# Macaca mulatta DBN1 (Drebrin) [F6WFH5]

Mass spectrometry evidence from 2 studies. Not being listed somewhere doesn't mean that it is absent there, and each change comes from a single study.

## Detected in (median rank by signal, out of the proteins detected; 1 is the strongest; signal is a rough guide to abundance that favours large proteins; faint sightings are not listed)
- hippocampus | rank 590 of 5800 (1 study)
- frontal pole | rank 640 of 6000 (1 study)
- superior temporal gyrus | rank 640 of 6000 (1 study)
- supramarginal gyrus | rank 700 of 6200 (1 study)
- hypothalamus | rank 1100 of 6100 (1 study)
- aortic arch | rank 1400 of 4800 (1 study)
- carotid artery | rank 1400 of 4500 (1 study)
- thymus | rank 1800 of 6800 (1 study)
- skin of back | rank 1700 of 5300 (1 study)
- femoral vein | rank 1400 of 3300 (1 study)
- femoral artery | rank 1700 of 3500 (1 study)
- uterus | rank 2300 of 4800 (1 study)
- ovary | rank 2200 of 4400 (1 study)
- facial skin | rank 2000 of 3400 (1 study)
- pituitary gland | rank 3000 of 7200 (1 study)
- fallopian tube | rank 2800 of 6400 (1 study)
- duodenum | rank 2800 of 5900 (1 study)
- ileocecum | rank 2800 of 5300 (1 study)
- lung | rank 3100 of 6200 (1 study)
- stomach | rank 3400 of 6600 (1 study)
- thyroid gland | rank 3000 of 5000 (1 study)
- cecum | rank 3400 of 6500 (1 study)
- spleen | rank 3400 of 6400 (1 study)
- adrenal gland | rank 4100 of 7100 (1 study)

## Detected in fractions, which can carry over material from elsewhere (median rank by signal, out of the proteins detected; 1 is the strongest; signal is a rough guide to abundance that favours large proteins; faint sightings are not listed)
- prefrontal cortex, heat-stable fraction | rank 47 of 1200 (1 study)